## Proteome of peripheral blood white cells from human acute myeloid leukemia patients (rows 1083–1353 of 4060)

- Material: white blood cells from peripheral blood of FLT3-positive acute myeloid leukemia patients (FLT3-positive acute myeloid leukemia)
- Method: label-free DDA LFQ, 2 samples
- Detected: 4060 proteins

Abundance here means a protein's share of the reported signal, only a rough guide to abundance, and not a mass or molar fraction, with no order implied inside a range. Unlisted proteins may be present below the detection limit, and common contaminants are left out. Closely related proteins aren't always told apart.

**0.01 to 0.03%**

| gene name | accession |
| --- | --- |
| AARS1 | P49588 |
| ACAD9 | Q9H845 |
| ACAP1 | Q15027 |
| ACOT1/ACOT2 | Q86TX2 |
| ACSS1 | Q9NUB1 |
| ADGRE5 | P48960 |
| ADK | P55263 |
| ADPGK | Q9BRR6 |
| AGPS | O00116 |
| AHCYL1/AHCYL2 | O43865 |
| AHSA1 | O95433 |
| ALDH1B1 | P30837 |
| AMPD2 | Q01433 |
| ARF4 | P18085 |
| ARHGAP45 | Q92619 |
| ASAH1 | Q13510 |
| ATP6V1E1 | P36543 |
| B2M | P61769 |
| BCAS2 | O75934 |
| BLMH | Q13867 |
| BLVRB | P30043 |
| BOLA2 | Q9H3K6 |
| C11orf54 | Q9H0W9 |
| CALU | O43852 |
| CASP1 | P29466 |
| CASP6 | P55212 |
| CCDC47 | Q96A33 |
| CDKN2AIP | Q9NXV6 |
| CHCHD2/CHCHD2P9 | Q9Y6H1 |
| CHTOP | Q9Y3Y2 |
| CMPK1 | P30085 |
| CNN2 | Q99439 |
| CNOT1 | A5YKK6 |
| COPS3 | Q9UNS2 |
| COQ5 | Q5HYK3 |
| CORO7 | P57737 |
| CPNE3 | O75131 |
| CPSF1 | Q10570 |
| CPSF7 | Q8N684 |
| CSRP1 | P21291 |
| CSTF1 | Q05048 |
| CTBP1 | Q13363 |
| CTNNBL1 | Q8WYA6 |
| DCTPP1 | Q9H773 |
| DFFA | O00273 |
| DGLUCY | Q7Z3D6 |
| DHRS7 | Q9Y394 |
| DIABLO | Q9NR28 |
| DLAT | P10515 |
| DNAJB11 | Q9UBS4 |
| DSTN | P60981 |
| DUSP3 | P51452 |
| ECPAS | Q5VYK3 |
| EIF1AX/EIF1AY | P47813 |
| EIF2S2 | P20042 |
| EIF4E | P06730 |
| EIF5B | O60841 |
| ENSA | O43768 |
| ERAP1 | Q9NZ08 |
| EZR | P15311 |
| FECH | P22830 |
| FGB | D6REL8 |
| FH | P07954 |
| FLOT2 | Q14254 |
| GARS1 | P41250 |
| GCDH | Q92947 |
| GDI1 | P31150 |
| GET3 | O43681 |
| GFUS | Q13630 |
| GIT2 | Q14161 |
| GLYR1 | Q49A26 |
| GNB2 | P62879 |
| HAT1 | O14929 |
| HDHD2 | Q9H0R4 |
| HEXB | P07686 |
| HINT2 | Q9BX68 |
| HSPB1 | P04792 |
| IMPA1 | P29218 |
| ITGA2B | P08514 |
| ITGB3 | P05106 |
| LAMP1 | P11279 |
| LANCL1 | O43813 |
| LETM1 | O95202 |
| LMAN2 | Q12907 |
| LRBA | P50851 |
| MACROH2A2 | Q9P0M6 |
| METAP2 | P50579 |
| MGST3 | O14880 |
| MIX23 | Q4VC31 |
| MPG | P29372 |
| MTREX | P42285 |
| NAA15 | A0A0B4J1W3 |
| NAGK | Q9UJ70 |
| NAPRT | Q6XQN6 |
| NCLN | Q969V3 |
| NDUFA12 | Q9UI09 |
| NDUFAB1 | O14561 |
| NDUFB9 | Q9Y6M9 |
| NDUFS3 | O75489 |
| NHP2 | Q9NX24 |
| NOMO2/NOMO3/NOMO1 | Q5JPE7 |
| NSUN2 | Q08J23 |
| NUP160 | Q12769 |
| NUP214 | P35658 |
| PAFAH1B2 | P68402 |
| PHPT1 | Q9NRX4 |
| PITPNB | P48739 |
| PLCG2 | P16885 |
| PLPBP | O94903 |
| POLDIP3 | Q9BY77 |
| PPP1CB | P62140 |
| PPP3CA | Q08209 |
| PRCP | P42785 |
| PRDX4 | Q13162 |
| PRP4K | Q13523 |
| PSMB3 | P49720 |
| PSMB6 | P28072 |
| PSMC1 | P62191 |
| PSMD10 | O75832 |
| PSMD12 | O00232 |
| PTBP3 | O95758 |
| PYGB | P11216 |
| RAB32 | Q13637 |
| RBM22 | Q9NW64 |
| RNF2 | Q99496 |
| RPL21 | P46778 |
| RPL23 | P62829 |
| RPL29 | P47914 |
| RPRD1B | Q9NQG5 |
| RPS24 | P62847 |
| RPS29 | P62273 |
| RUNX1 | Q01196 |
| SAMM50 | Q9Y512 |
| SARS2 | Q9NP81 |
| SASH3 | O75995 |
| SCO1 | O75880 |
| SEPHS1 | P49903 |
| SF3B6 | Q9Y3B4 |
| SH3GLB1 | Q9Y371 |
| SHMT2 | P34897 |
| SMARCE1 | Q969G3 |
| SMCHD1 | A6NHR9 |
| SNRPA1 | H0YKK0 |
| SRRM1 | Q8IYB3 |
| SRSF10 | O75494 |
| STAT1 | P42224 |
| SUPT6H | Q7KZ85 |
| SYMPK | Q92797 |
| TAOK3 | Q9H2K8 |
| TCEAL3/TCEAL6/TCEAL5 | Q969E4 |
| TFG | Q92734 |
| THOP1 | P52888 |
| TM9SF3 | Q9HD45 |
| TPD52L2 | O43399 |
| TRAF3IP3 | Q9Y228 |
| TRAP1 | Q12931 |
| TXNDC12 | O95881 |
| UBQLN4 | Q9NRR5 |
| USP9X/USP9Y | Q93008 |
| VPS26A | O75436 |
| YY1 | P25490 |

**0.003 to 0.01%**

| gene | accession |
| --- | --- |
| ABCF1 | Q8NE71 |
| ACP1 | P24666 |
| ACSF2 | Q96CM8 |
| ACSF3 | Q4G176 |
| ADSS2 | P30520 |
| AP1B1 | Q10567 |
| ARL8B | Q9NVJ2 |
| ASPH | Q12797 |
| ATP5MK | Q96IX5 |
| ATP6V1H | Q9UI12 |
| ATXN10 | Q9UBB4 |
| BAZ1B | Q9UIG0 |
| BCKDHA | P12694 |
| BOP1 | Q14137 |
| BRCC3 | P46736 |
| CAB39 | Q9Y376 |
| CD74 | P04233 |
| CIAPIN1 | Q6FI81 |
| CMBL | Q96DG6 |
| CPPED1 | Q9BRF8 |
| CSK | P41240 |
| CSTF2 | P33240 |
| CTSS | P25774 |
| CYB5R1 | Q9UHQ9 |
| DARS2 | Q6PI48 |
| DBN1 | Q16643 |
| DCXR | Q7Z4W1 |
| DYNC1LI1 | Q9Y6G9 |
| ECI1 | P42126 |
| EDF1 | O60869 |
| EIF4G2 | P78344 |
| FAHD2A/FAHD2B | Q96GK7 |
| FAM162A | Q96A26 |
| FGA | A0A087WUA0 |
| FIP1L1 | Q6UN15 |
| FMNL1 | O95466 |
| FXR1 | P51114 |
| GALK1 | P51570 |
| GATAD2B | Q8WXI9 |
| GCA | P28676 |
| GLG1 | Q92896 |
| GORASP2 | Q9H8Y8 |
| GPD2 | P43304 |
| HARS1 | P12081 |
| HSDL2 | Q6YN16 |
| ICAM3 | P32942 |
| IPO7 | O95373 |
| LRRC47 | Q8N1G4 |
| LSM4 | Q9Y4Z0 |
| LSM8 | O95777 |
| LYN | P07948 |
| M6PR | P20645 |
| MARS1 | P56192 |
| METAP1 | P53582 |
| MOB1A | Q9H8S9 |
| MRPL12/SLC25A10 | P52815 |
| MSH6 | P52701 |
| NADK2 | Q4G0N4 |
| NDUFA13 | Q9P0J0 |
| NDUFB1 | O75438 |
| NEK9 | Q8TD19 |
| NFKB1 | P19838 |
| NOP2 | P46087 |
| NUP153 | P49790 |
| NUP62 | P37198 |
| OSBP | P22059 |
| PCNP | Q8WW12 |
| PHGDH | O43175 |
| PIN1 | Q13526 |
| PMPCA | Q10713 |
| PPME1 | Q9Y570 |
| PPP4R2 | Q9NY27 |
| PPT1 | P50897 |
| PRKAR2A | P13861 |
| PSMF1 | Q92530 |
| RAB5C | P51148 |
| RAC1 | P63000 |
| RANBP3 | Q9H6Z4 |
| RPL24 | P83731 |
| RPL37A | P61513 |
| RSU1 | Q15404 |
| SCAMP2 | O15127 |
| SEC23IP | Q9Y6Y8 |
| SEH1L | Q96EE3 |
| SFXN1 | Q9H9B4 |
| SKIC8 | Q9GZS3 |
| SLC25A1 | P53007 |
| SNX3 | O60493 |
| SRP14 | P37108 |
| SRP68 | Q9UHB9 |
| STK38L | Q9Y2H1 |
| STXBP2 | Q15833 |
| SUPT5H | O00267 |
| TECR | Q9NZ01 |
| THOC2 | Q8NI27 |
| TIAL1 | Q01085 |
| TIMM10 | P62072 |
| TOMM22 | Q9NS69 |
| TPD52 | P55327 |
| UBAP2L | Q14157 |
| UBE2K | P61086 |
| UBQLN1 | Q9UMX0 |
| UFM1 | P61960 |
| VSIR | Q9H7M9 |
| WAS | P42768 |
| XPNPEP1 | Q9NQW7 |
| XPO7 | Q9UIA9 |
| XRCC1 | P18887 |
| ZNF207 | O43670 |
| ZNF512 | Q96ME7 |